Uncharacterized protein (PF3D7_1428900) in Plasmodium falciparum

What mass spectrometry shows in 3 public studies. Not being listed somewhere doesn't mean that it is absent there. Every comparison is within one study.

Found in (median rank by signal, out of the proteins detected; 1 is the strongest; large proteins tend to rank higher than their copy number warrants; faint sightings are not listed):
gametocytes; rank 2100 of 4300 (1 study)
cultured cells; rank 2300 of 3900 (2 studies)
asexual blood stage (Plasmodium falciparum with Homo sapiens); rank 3500 of 5900 (1 study)